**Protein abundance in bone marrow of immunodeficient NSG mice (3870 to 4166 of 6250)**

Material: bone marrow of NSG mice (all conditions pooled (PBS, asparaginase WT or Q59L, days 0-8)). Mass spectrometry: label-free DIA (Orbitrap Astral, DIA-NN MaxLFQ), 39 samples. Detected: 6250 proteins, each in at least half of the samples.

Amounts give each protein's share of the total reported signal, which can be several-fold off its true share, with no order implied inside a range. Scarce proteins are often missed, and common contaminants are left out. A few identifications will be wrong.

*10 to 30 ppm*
ATP-binding cassette sub-family A member 2 (Abca2); Acyl-Coenzyme A dehydrogenase family, member 12 (Acad12); Acyl-coenzyme A thioesterase 8 (Acot8); Long-chain-fatty-acid--CoA ligase 4 (Acsl4); Arf-GAP with dual PH domain-containing protein 2 (Adap2); Probable inactive tRNA-specific adenosine deaminase-like protein 3 (Adat3); Activity-dependent neuroprotector homeobox protein (Adnp); Afadin (Afdn); 1-acyl-sn-glycerol-3-phosphate acyltransferase epsilon (Agpat5); Alpha-1,2-mannosyltransferase ALG9 (Alg9); Alkaline phosphatase, tissue-nonspecific isozyme (Alpl); Protein AMBP (Ambp); Ankyrin repeat and SAM domain-containing protein 1A (Anks1a); Anillin (Anln); Rho guanine nucleotide exchange factor 11 (Arhgef11); Rho guanine nucleotide exchange factor 12 (Arhgef12); E3 ubiquitin-protein ligase ARIH2 (Arih2); Autophagy protein 5 (Atg5).
Phospholipid-transporting ATPase 11C (Atp11c); Ataxin-3 (Atxn3); BRISC and BRCA1-A complex member 2 (Babam2); BAG family molecular chaperone regulator 1 (Bag1); BAG family molecular chaperone regulator 3 (Bag3); Bromodomain adjacent to zinc finger domain protein 1A (Baz1a); Bcl-2-like protein 1 (Bcl2l1); Bone marrow stromal antigen 2 (Bst2); Complement C1q subcomponent subunit A (C1qa); Complement C2 (C2); Complement component C8 alpha chain (C8a); Coiled-coil domain-containing protein 127 (Ccdc127); G2/mitotic-specific cyclin-B2 (Ccnb2); CD5 antigen-like (Cd5l); Serine/threonine-protein kinase MRCK gamma (Cdc42bpg); CDKN2A-interacting protein (Cdkn2aip); Protein CDV3 (Cdv3); Centrosomal protein of 170 kDa (Cep170).
Chromosome alignment-maintaining phosphoprotein 1 (Champ1); Chromodomain-helicase-DNA-binding protein 8 (Chd8); Chromodomain-helicase-DNA-binding protein 9 (Chd9); Choline/ethanolamine kinase (Chkb); Charged multivesicular body protein 2b (Chmp2b); Charged multivesicular body protein 7 (Chmp7); Carbohydrate sulfotransferase 12 (Chst12); Chromatin target of PRMT1 protein (Chtop); Inhibitor of nuclear factor kappa-B kinase subunit alpha (Chuk); Cyclin-dependent kinases regulatory subunit 2 (Cks2); Protein CLEC16A (Clec16a); CAP-Gly domain-containing linker protein 2 (Clip2); Polyribonucleotide 5'-hydroxyl-kinase Clp1 (Clp1); CCR4-NOT transcription complex subunit 10 (Cnot10); Contactin-6 (Cntn6); Collagen alpha-2(IV) chain (Col4a2); COMM domain-containing protein 3 (Commd3); COMM domain-containing protein 4 (Commd4).
Cytoplasmic polyadenylation element-binding protein 4 (Cpeb4); Macrophage colony-stimulating factor 1 receptor (Csf1r); Pro-cathepsin H (Ctsh); Cathepsin O (Ctso); Cytoplasmic tRNA 2-thiolation protein 2 (Ctu2); Cullin-4B (Cul4b); Spliceosome-associated protein CWC15 homolog (Cwc15); Coxsackievirus and adenovirus receptor homolog (Cxadr); Lariat debranching enzyme (Dbr1); DDB1- and CUL4-associated factor 1 (Dcaf1); DDB1- and CUL4-associated factor 7 (Dcaf7); mRNA-decapping enzyme 1A (Dcp1a); ATP-dependent DNA helicase DDX11 (Ddx11); Probable ATP-dependent RNA helicase DDX41 (Ddx41); ATP-dependent RNA helicase DDX50 (Ddx50); Sphingolipid delta(4)-desaturase DES1 (Degs1); Deoxyhypusine synthase (Dhps); DIS3-like exonuclease 1 (Dis3l).
DnaJ homolog subfamily B member 2 (Dnajb2); DnaJ homolog subfamily C member 1 (Dnajc1); Protein dpy-30 homolog (Dpy30); Desmoplakin (Dsp); 3-beta-hydroxysteroid-Delta(8),Delta(7)-isomerase (Ebp); Endoglin (Eng); E1A-binding protein p400 (Ep400); Ectopic P granules protein 5 homolog (Epg5); DNA repair endonuclease XPF (Ercc4); Endothelial cell-selective adhesion molecule (Esam); Exocyst complex component 3-like 2 (Exoc3l2); Exosome complex component RRP46 (Exosc5); Protein Noxp20 (Fam114a1); Protein FAM133B (Fam133b); Protein FAM171B (Fam171b); Acidic fibroblast growth factor intracellular-binding protein (Fibp); Formin-binding protein 1-like (Fnbp1l); Forkhead box protein K1 (Foxk1).
fMet-Leu-Phe receptor (Fpr1); FYVE and coiled-coil domain-containing protein 1 (Fyco1); Tyrosine-protein kinase Fyn (Fyn); Growth arrest-specific protein 6 (Gas6); Ribosome-releasing factor 2, mitochondrial (Gfm2); ADP-ribosylation factor-binding protein GGA2 (Gga2); Gamma-glutamyl hydrolase (Ggh); DNA replication complex GINS protein PSF3 (Gins3); DNA replication complex GINS protein SLD5 (Gins4); Glucocorticoid modulatory element-binding protein 2 (Gmeb2); Golgi membrane protein 1 (Golm1); Platelet glycoprotein VI (Gp6); General transcription factor IIH subunit 2 (Gtf2h2); General transcription factor IIIC, polypeptide 3 (Gtf3c3); Guanylate cyclase soluble subunit alpha-1 (Gucy1a1); Histidine ammonia-lyase (Hal); Histone deacetylase 3 (Hdac3); 5'-deoxynucleotidase HDDC2 (Hddc2).
Heparan-alpha-glucosaminide N-acetyltransferase (Hgsnat); GTPase HRas (Hras); Heat shock 70 kDa protein 12B (Hspa12b); Intercellular adhesion molecule 2 (Icam2); Interferon-induced 35 kDa protein homolog (Ifi35); 2-hydroxyacyl-CoA lyase 2 (Ilvbl); Phosphatidylinositol 3,4,5-trisphosphate 5-phosphatase 2 (Inppl1); Integrator complex subunit 13 (IntS13); Influenza virus NS1A-binding protein homolog (Ivns1abp); Katanin p80 WD40 repeat-containing subunit B1 (Katnb1); Potassium channel tetramerisation domain containing 12b (Kctd12b); Kinesin-like protein KIF20B (Kif20b); Kinesin-like protein KIF3B (Kif3b); Plasma kallikrein (Klkb1); Small kinetochore-associated protein (Knstrn); KRR1 small subunit processome component homolog (Krr1); Endoribonuclease LACTB2 (Lactb2); Laminin subunit gamma-1 (Lamc1).
Phosphatidylcholine-sterol acyltransferase (Lcat); Low density lipoprotein receptor adapter protein 1 (Ldlrap1); LEM domain-containing protein 2 (Lemd2); DNA ligase 3 (Lig3); Acyl-CoA:lysophosphatidylglycerol acyltransferase 1 (Lpgat1); Alpha-2-macroglobulin receptor-associated protein (Lrpap1); Leucine-rich repeat serine/threonine-protein kinase 2 (Lrrk2); Large subunit GTPase 1 homolog (Lsg1); Leucine zipper transcription factor-like protein 1 (Lztfl1); Mannosyl-oligosaccharide 1,2-alpha-mannosidase IB (Man1a2); Endoplasmic reticulum mannosyl-oligosaccharide 1,2-alpha-mannosidase (Man1b1); Mitogen-activated protein kinase kinase kinase kinase 5 (Map4k5); Methyl-CpG-binding domain protein 3 (Mbd3); Microspherule protein 1 (Mcrs1); N(6)-adenosine-methyltransferase non-catalytic subunit METTL14 (Mettl14); RNA N(6)-adenosine-methyltransferase METTL16 (Mettl16); Sphingosine-1-phosphate transporter MFSD2B (Mfsd2b); Multiple inositol polyphosphate phosphatase 1 (Minpp1).
ER membrane protein complex subunit 5 (Mmgt1); MOB-like protein phocein (Mob4); Mortality factor 4-like protein 2 (Morf4l2); Large ribosomal subunit protein mL43 (Mrpl43); Small ribosomal subunit protein uS9m (Mrps9); Mitochondrial fission process protein 1 (Mtfp1); Poly(A) RNA polymerase, mitochondrial (Mtpap); Myeloid-associated differentiation marker (Myadm); Nuclear cap-binding protein subunit 2 (Ncbp2); Cytoplasmic protein NCK2 (Nck2); NADH dehydrogenase [ubiquinone] 1 alpha subcomplex assembly factor 4 (Ndufaf4); Neurofibromin (Nf1); Nipped-B-like protein (Nipbl); Nicotinamide/nicotinic acid mononucleotide adenylyltransferase 3 (Nmnat3); Nucleolar protein 3 (Nol3); Neuropilin-1 (Nrp1); Nuclear pore glycoprotein p62 (Nup62); OCIA domain-containing protein 1 (Ociad1).
OTU domain-containing protein 4 (Otud4); RNA polymerase II-associated factor 1 homolog (Paf1); Mitochondrial import inner membrane translocase subunit TIM16 (Pam16); Protein mono-ADP-ribosyltransferase PARP12 (Parp12); PCI domain-containing protein 2 (Pcid2); Pyruvate dehydrogenase phosphatase regulatory subunit, mitochondrial (Pdpr); Prefoldin subunit 5 (Pfdn5); Protein-glucosylgalactosylhydroxylysine glucosidase (Pgghg); Phosphate-regulating neutral endopeptidase PHEX (Phex); PHD finger protein 3 (Phf3); Phytanoyl-CoA dioxygenase domain-containing protein 1 (Phyhd1); 5-phosphohydroxy-L-lysine phospho-lyase (Phykpl); Phosphatidylinositol 4-kinase type 2-alpha (Pi4k2a); Phosphatidylinositol N-acetylglucosaminyltransferase subunit Q (Pigq); Phosphatidylinositol 4,5-bisphosphate 3-kinase catalytic subunit delta isoform (Pik3cd); PITH domain-containing protein 1 (Pithd1); Cytoplasmic phosphatidylinositol transfer protein 1 (Pitpnc1); Cytosolic phospholipase A2 gamma (Pla2g4c).
Pleckstrin homology domain-containing family A member 2 (Plekha2); Plexin-A1 (Plxna1); Protein O-glucosyltransferase 2 (Poglut2); DNA-directed RNA polymerase II subunit RPB3 (Polr2c); DNA-directed RNA polymerase II subunit RPB7 (Polr2g); DNA-directed RNA polymerase II subunit GRINL1A (Polr2m); Protein phosphatase 1 regulatory subunit (Ppp1r3d); Serine/threonine-protein phosphatase 2A 55 kDa regulatory subunit B delta isoform (Ppp2r2d); Serine/threonine-protein phosphatase 4 regulatory subunit 2 (Ppp4r2); 5'-AMP-activated protein kinase catalytic subunit alpha-2 (Prkaa2); Proline dehydrogenase 1, mitochondrial (Prodh); Pre-mRNA-splicing factor 38A (Prpf38a); Prostacyclin synthase (Ptgis); Tyrosine-protein phosphatase non-receptor type 12 (Ptpn12); Tyrosine-protein phosphatase non-receptor type 23 (Ptpn23); Receptor-type tyrosine-protein phosphatase alpha (Ptpra); Pseudouridylate synthase PUS7L (Pus7l); Paxillin (Pxn).
Uncharacterized protein FLJ45252 homolog (Q6PIU9); Ras-related protein Rab-13 (Rab13); RalA-binding protein 1 (Ralbp1); Ran-binding protein 9 (Ranbp9); Rap guanine nucleotide exchange factor 2 (Rapgef2); RNA-binding protein 15 (Rbm15); RNA-binding protein 27 (Rbm27); Regulator of chromosome condensation (Rcc1); RNA 3'-terminal phosphate cyclase-like protein (Rcl1); Replication factor C subunit 1 (Rfc1); Regulator of G-protein signaling 14 (Rgs14); Regulator of microtubule dynamics protein 1 (Rmdn1); E3 ubiquitin-protein ligase RMND5A (Rmnd5a); Ribosomal protein S6 kinase alpha-2 (Rps6ka2); Ribosomal protein S6 kinase alpha-5 (Rps6ka5); Regulatory-associated protein of mTOR (Rptor); RRP12-like protein (Rrp12); Protein RUFY3 (Rufy3).
RWD domain-containing protein 4 (Rwdd4); Protein S100-A13 (S100a13); SR-related CTD-associated factor 11 (Scaf11); Sec1 family domain-containing protein 2 (Scfd2); Secernin-2 (Scrn2); Succinate dehydrogenase cytochrome b560 subunit, mitochondrial (Sdhc); Selenide, water dikinase 2 (Sephs2); Septin-1 (Septin1); Serine hydrolase-like protein (Serhl); Protein Z-dependent protease inhibitor (Serpina10); Serine protease inhibitor A3M (Serpina3m); NK13 (Serpinb6b); SHC SH2 domain-binding protein 1 (Shcbp1); Leucine-rich repeat protein SHOC-2 (Shoc2); Nucleotide exchange factor SIL1 (Sil1); SLAIN motif-containing protein 2 (Slain2); Signaling lymphocytic activation molecule (Slamf1); Solute carrier family 12 member 4 (Slc12a4).
Long-chain fatty acid transport protein 1 (Slc27a1); Proton-coupled zinc antiporter SLC30A9, mitochondrial (Slc30a9); GDP-fucose transporter 1 (Slc35c1); Solute carrier family 38 member 10 (Slc38a10); Sodium-coupled neutral amino acid transporter 5 (Slc38a5); Anion exchange protein 2 (Slc4a2); Schlafen family member 5 (Slfn5); SRA stem-loop-interacting RNA-binding protein, mitochondrial (Slirp); SAFB-like transcription modulator (Sltm); SWI/SNF-related matrix-associated actin-dependent regulator of chromatin subfamily A-like protein 1 (Smarcal1); Sorting nexin-15 (Snx15); Sorting nexin-8 (Snx8); Extracellular superoxide dismutase [Cu-Zn] (Sod3); Sortilin-related receptor (Sorl1); SPARC (Sparc); Sphingosine kinase 2 (Sphk2); Sulfiredoxin-1 (Srxn1); Serine/threonine-protein kinase 17B (Stk17b).
Syntaxin-4 (Stx4); Syntaxin-8 (Stx8); Sulfotransferase 1A1 (Sult1a1); TGF-beta-activated kinase 1 and MAP3K7-binding protein 1 (Tab1); Deoxyribonuclease TATDN1 (Tatdn1); TBC1 domain family member 10A (Tbc1d10a); TBC1 domain family member 5 (Tbc1d5); TBC domain-containing protein kinase-like protein (Tbck); tRNA (32-2'-O)-methyltransferase regulator THADA (Thada); TRAF-interacting protein with FHA domain-containing protein A (Tifa); Mitochondrial import inner membrane translocase subunit Tim23 (Timm23); Transmembrane 9 superfamily member 3 (Tm9sf3); Transmembrane protein 214 (Tmem214); Transmembrane protein 41B (Tmem41b); Mechanosensitive cation channel TMEM63A (Tmem63a); TATA element modulatory factor (Tmf1); Trimethyllysine dioxygenase, mitochondrial (Tmlhe); Transmembrane protein with metallophosphoesterase domain (Tmppe).
Protein O-mannosyl-transferase TMTC3 (Tmtc3); Tensin-2 (Tns2); Torsin-1A-interacting protein 2 (Tor1aip2); Torsin-3A (Tor3a); TraB domain-containing protein (Trabd); E3 ubiquitin-protein ligase TRIM21 (Trim21); Cdc42-interacting protein 4 (Trip10); tRNA (guanine(26)-N(2))-dimethyltransferase (Trmt1); Tetratricopeptide repeat protein 27 (Ttc27); Tetratricopeptide repeat protein 7A (Ttc7a); Gamma-taxilin (Txlng); Ubiquitin-conjugating enzyme E2 G2 (Ube2g2); Ubiquinol-cytochrome-c reductase complex assembly factor 3 (Uqcc3); Ubiquinol-cytochrome c reductase complex assembly factor 6 (Uqcc6); Vacuolar ATPase assembly protein VMA22 (Vma22); Vacuolar protein sorting-associated protein 28 homolog (Vps28); Vam6/Vps39-like protein (Vps39); Vacuolar protein sorting-associated protein 41 homolog (Vps41).
Syndetin (Vps50); WASH complex subunit 2 (Washc2); WD repeat domain phosphoinositide-interacting protein 4 (Wdr45); Pre-mRNA-splicing regulator WTAP (Wtap); Tyrosine--tRNA ligase, mitochondrial (Yars2); Protein YIPF3 (Yipf3); Zinc finger CCCH domain-containing protein 18 (Zc3h18); Zinc finger CCCH domain-containing protein 4 (Zc3h4); Zinc finger protein 574 (Znf574).